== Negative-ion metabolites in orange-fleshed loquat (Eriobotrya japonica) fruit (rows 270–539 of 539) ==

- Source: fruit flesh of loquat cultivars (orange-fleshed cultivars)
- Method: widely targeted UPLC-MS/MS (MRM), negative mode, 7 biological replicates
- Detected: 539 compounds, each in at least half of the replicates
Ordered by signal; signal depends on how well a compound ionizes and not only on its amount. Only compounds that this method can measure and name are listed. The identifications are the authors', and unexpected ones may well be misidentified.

rank	metabolite	seen_in
270	6-O-Caffeoylarbutin	7/7
271	Glucono-1,5-lactone	7/7
272	Rutinose	7/7
273	Grevilloside F	7/7
274	Glucosamine 1-phosphate	7/7
275	Urocanic acid	7/7
276	3-Hydroxybutyric acid	7/7
277	4-O-beta-D-Glucopyranosylferulic acid (tentative)	7/7
278	N-Acetylthreonine	7/7
279	4-Hydroxyglutamic acid	7/7
280	Choerospondin	7/7
281	1-O-Feruloyl-beta-D-glucose (tentative)	7/7
282	S-Ribosylhomocysteine	7/7
283	10-O-Caffeoylgeniposidic acid	6/7
284	Kaempferol 7-O-glucoside (tentative)	7/7
285	2-Propylglutaric acid	7/7
286	Isoquercitrin	7/7
287	2-Deoxyribose 1-phosphate	7/7
288	Glucosyl 10,11-dihydroxy-2,6-farnesadienoate	7/7
289	6-O-alpha-L-Arabinopyranosyl-D-glucose	7/7
290	4-Hydroxybenzaldehyde	7/7
291	13-Methylmyristic acid	7/7
292	1-O-p-Coumaroyl-beta-D-glucose (tentative) or p-Coumaric acid 4-O-glucoside (tentative)	7/7
293	Coniferin	7/7
294	Pentadecanoic acid	7/7
295	5'-Methoxyisolariciresinol-9'-O-xyloside	7/7
296	Glucosyl 2,3-dihydroxy-2-methylbutanoic acid	7/7
297	Idesin	7/7
298	N-Acetylaspartic acid	7/7
299	Tryptophan	7/7
300	Creatine	7/7
301	Carthamone (tentative)	7/7
302	Manglieside D	7/7
303	Trifolin (tentative)	7/7
304	Procyanidin A2 (tentative)	6/7
305	Taurine	7/7
306	threo-Guaiacylglycerol 7-O-beta-D-glucoside	7/7
307	Syringaldehyde	7/7
308	Allantoin	7/7
309	3-Cyanoalanine	7/7
310	Benzyl 2''-O-xylosylglucoside (tentative)	7/7
311	1-(4-Hydroxybenzoyl)glucose	7/7
312	Benzyl beta-primeveroside (tentative)	6/7
313	2-Oxoadipic acid	7/7
314	Isodunnianin	7/7
315	Betulinic acid (tentative)	7/7
316	UDP	7/7
317	Glucose 1,6-bisphosphate	7/7
318	6-O-p-Coumaroyl-beta-D-glucose	7/7
319	Soyasapogenol E (tentative)	7/7
320	Oxaloacetic acid	7/7
321	24,30-Dihydroxy-12(13)-ene-lupeol (tentative)	7/7
322	Darendoside A	7/7
323	2-Furoic acid	7/7
324	Salidroside	7/7
325	Dihydrocharcone 4'-O-glucoside (tentative)	7/7
326	Methyl salicylate 2-O-glucoside (tentative)	7/7
327	5'-Glucosyloxyjasmonic acid	7/7
328	Glutamine O-glycoside	7/7
329	Suberic acid	7/7
330	UMP	7/7
331	6-O-Acetylarbutin	7/7
332	Chrysophanol-8-O-glucoside (tentative)	7/7
333	Arabitol	7/7
334	LPG	7/7
335	Propionylglycine	7/7
336	Hesperetin 5-O-glucoside	7/7
337	Cyclic AMP	7/7
338	Disinapoyl glucoside	7/7
339	Anthranilate-1-O-sophoroside	7/7
340	Salicylic acid	7/7
341	2,3-Dihydroxybenzoic acid (tentative)	7/7
342	Schizandriside (tentative)	7/7
343	Xanthine	7/7
344	5-Hydroxyindoleacetic acid	7/7
345	Buddlenol E	7/7
346	2-Glucosyloxy-2-phenylacetic acid amide	7/7
347	N-Acetylphenylalanine	7/7
348	Cinnamtannin B1 (tentative)	7/7
349	N-Acetylasparagine	7/7
350	Trilobatin (tentative)	7/7
351	Leonuriside A	7/7
352	Rutin	7/7
353	Epicatechin glucoside	7/7
354	Icariside E5 (tentative)	7/7
355	3-Hydroxy-3-methyl-2-oxopentanoic acid	7/7
356	Asiatic acid	7/7
357	Behenic acid	7/7
358	Dambonitol	7/7
359	LPC 18:1	7/7
360	Procyanidin C2	7/7
361	Caffeoyl-O-mannitol	7/7
362	Malic acid 1-O-glucoside	7/7
363	FA 20:2	7/7
364	Spiraeoside	7/7
365	Phlorizin	7/7
366	3-Hydroxycinnamic acid (tentative)	7/7
367	Methyl 4-hydroxybenzoate (tentative)	7/7
368	Methyl 2,4-dihydroxyphenylacetate (tentative)	7/7
369	5-O-p-Coumaroylquinic acid O-glucoside	7/7
370	2,2-Dimethylsuccinic acid	7/7
371	Stachyose	7/7
372	Gastrodin	7/7
373	Butin-7-O-glucoside (tentative)	7/7
374	Picolinic acid	7/7
375	Cyclohexane-1,3-dione	7/7
376	3-(4-Hydroxyphenyl)lactic acid (tentative)	7/7
377	Lyoniresinol 3alpha-O-glucoside	7/7
378	Methyl 2-furoate	7/7
379	4-Hydroxyphenyllactic acid (tentative)	7/7
380	Vanilloloside	7/7
381	2-Hydroxycinnamic acid (tentative)	7/7
382	Esculetin-7-O-glucoside (tentative)	7/7
383	Lauric acid	7/7
384	Antiarol	7/7
385	4-Hydroxyacetophenone	7/7
386	N-Acetyltryptophan	7/7
387	NADP+	7/7
388	Itaconic acid	7/7
389	Ricinoleic acid	7/7
390	Pyroglutamic acid	7/7
391	cis-Abienol	7/7
392	Pyrafortunoside A	7/7
393	Dihydrokaempferol 7-O-glucoside (tentative)	7/7
394	Dehydroascorbic acid	7/7
395	Daphnin (tentative)	7/7
396	Phenylpyruvic acid	6/7
397	Kaempferol 7-O-rhamnoside	7/7
398	8,15-DiHETE	7/7
399	Rosmarinic acid 3'-O-glucoside	7/7
400	Cichoriin (tentative)	7/7
401	Vanillic acid 4-O-glucoside	7/7
402	Daphnetin	7/7
403	Ribose	7/7
404	Dunalianoside A (tentative)	7/7
405	Undecanedioic acid	7/7
406	Arbutin	7/7
407	Methyl 3-O-methylgallate	7/7
408	Hexadecanedioic acid	7/7
409	Phenylacetic acid	7/7
410	Succinic semialdehyde	7/7
411	Rhamnosyl-gentisic acid-5-O-glucoside	7/7
412	Methyl vanillate	7/7
413	gamma-Tocotrienol	7/7
414	3'-O-beta-D-Glucopyranosyl plumbagic acid	5/7
415	8-Epiloganic acid	7/7
416	Oxyallobetulin (tentative)	7/7
417	Abyssinone II (tentative)	7/7
418	Eriodictyol 3'-O-glucoside (tentative)	7/7
419	Catechol	7/7
420	Butanone acid	7/7
421	Isocitric acid 1-O-diglucoside	7/7
422	Viburfordoside G	7/7
423	Nystose	7/7
424	Prunustomentosanan A (tentative)	7/7
425	Lariciresinol 4'-O-glucoside (tentative)	7/7
426	4-O-Galactopyranosylxylose	7/7
427	Isolariciresinol 9'-O-glucoside (tentative)	7/7
428	3-Aminosalicylic acid	7/7
429	Uridine	7/7
430	Uric acid	7/7
431	N-Carboxy-N-(2-oxo-2-phenylethyl)alanine	7/7
432	Phytolaccagenin	7/7
433	1-Eicosanol	7/7
434	N-Acetylglycine	7/7
435	Eucommiol	7/7
436	Naringin (tentative) or Narirutin (tentative)	7/7
437	2-Acetyl-2-hydroxybutanoic acid	7/7
438	FA 18:2 (tentative) or Linoleic acid (tentative)	7/7
439	Erythro-Guaiacylglycerol-beta-sinapyl ether	7/7
440	Phe-Abu	7/7
441	4-Hydroxy-2,5-dimethyl-3(2H)-furanone	7/7
442	3-Hydroxy-5-methylphenol 1-O-glucoside	7/7
443	Adenosine 2'-phosphate	7/7
444	Tetradecanedioic acid	7/7
445	Pinoresinol (tentative)	7/7
446	3-O-Feruloylquinic acid O-glucoside (tentative)	7/7
447	6'-O-alpha-D-Galactosylbarlerin (tentative)	7/7
448	Xanthosine	7/7
449	1-O-Caffeoyl-3-O-galloyl-glucose	7/7
450	Hydroxytyrosol	7/7
451	3'-Adenylic acid	7/7
452	12,13-DiHOME	7/7
453	Quercetin 7-O-glucoside	7/7
454	Chrysoeriol 7-O-glucoside	7/7
455	Hydroxypentadecenoic acid glucoside	7/7
456	Palmitic acid	7/7
457	Magnoloside E (tentative)	7/7
458	9-HpOTrE	7/7
459	Dihydrodehydrodiconiferyl alcohol 4-O-glucoside (tentative)	7/7
460	Pantothenol	7/7
461	Lignoceric acid	7/7
462	Solatriose	7/7
463	p-Hydroxyphenyl-beta-D-allopyranoside	7/7
464	Benzoyl-beta-D-glucoside	7/7
465	Sanleng acid (tentative) or 2-Hydroxy-4-methyl-3-undecanoyloxypentanoic acid methyl ester (tentative)	7/7
466	gamma-Linolenic acid (tentative) or Crepenynic acid (tentative)	7/7
467	Sarcosine	7/7
468	Cinnamtannin B2	7/7
469	Prunin (tentative)	7/7
470	3-Hydroxyphloretin 4'-O-glucoside	7/7
471	2-Benzothiazolinone	7/7
472	alpha-Hydroxylinoleic acid (tentative)	7/7
473	Methyl syringate	7/7
474	13-HODE (tentative)	7/7
475	9-HODE (tentative)	7/7
476	Homovanillic acid	7/7
477	4-O-Glucosyl-p-coumaric acid	7/7
478	Afzelin	7/7
479	Buddlenol F glucoside	7/7
480	Vanillic acid	7/7
481	4-Hydroxybenzoyltartaric acid	7/7
482	Syringic acid	6/7
483	Pimelic acid (tentative)	7/7
484	Pyrafortunoside B	7/7
485	Tianshic acid	7/7
486	3-(4-Hydroxyphenyl)propionic acid (tentative)	7/7
487	Maltotetraose	7/7
488	Buddlenol B	7/7
489	2,6-Dimethoxy-4-hydroxyphenol 1-O-glucoside	7/7
490	Tyrosol	7/7
491	Vanillyl alcohol	7/7
492	2-Propylsuccinic acid (tentative)	7/7
493	Epipinoresinol (tentative)	7/7
494	5-O-Feruloylquinic acid glucoside (tentative)	7/7
495	2-Hydroxy-9,12,15-octadecatrienoic acid	7/7
496	Cistanoside F	7/7
497	Ficusesquilignan B	7/7
498	Chrysophanol-1-O-beta-D-glucoside (tentative)	4/7
499	Aucubin	7/7
500	BMP 18:3	7/7
501	Isatioxyneolignoside A	7/7
502	Glyceraldehyde	7/7
503	9,10,13-Trihydroxy-11-octadecenoic acid	7/7
504	Procyanidin A1 (tentative)	7/7
505	Alanine	7/7
506	Gingerglycolipid A	7/7
507	Naringenin 4'-O-glucoside (tentative)	7/7
508	Gallocatechin 3-O-gallate	7/7
509	Morin 3-O-lyxoside (tentative) or Morin 3-O-arabinoside (tentative)	7/7
510	Gingerglycolipid B	7/7
511	Eriocitrin	7/7
512	LPC 18:3	7/7
513	7,8-Dihydrobuddlenol B	7/7
514	Hedyotisol A (tentative)	7/7
515	2,6-Dimethoxybenzaldehyde (tentative) or Phenyllactic acid (tentative)	7/7
516	Glutathione disulfide	7/7
517	1-Naphthol (tentative)	7/7
518	2-Naphthol (tentative)	7/7
519	Hedyotisol B (tentative)	7/7
520	4-Ethylbenzoic acid (tentative) or 3,4-Dimethylbenzoic acid (tentative)	7/7
521	D-Alanyl-D-alanine	7/7
522	Dehydrovomifoliol	7/7
523	Gingerglycolipid C	7/7
524	Manninotriose	7/7
525	7,8-DiHODE (tentative)	7/7
526	13-HpODE (tentative)	7/7
527	Nigaichigoside F1	7/7
528	FA 22:6	7/7
529	Desoxyhemigossypol	7/7
530	Phloretin	7/7
531	5,7,2'-Trihydroxy-8-methoxyflavone	7/7
532	12-Hydroxydodecanoic acid	7/7
533	Pinocembrin 7-O-rutinoside (tentative)	7/7
534	Pinocembrin 7-O-neohesperidoside (tentative)	7/7
535	9-Hydroxyoctadeca-6,10,12,15-tetraenoic acid	7/7
536	Phenethyl caffeate	7/7
537	1-Oxo-siaresinolic acid (tentative)	7/7
538	Swinhoeic acid (tentative)	5/7
539	6-Hydroxy-2'-methoxyflavone	4/7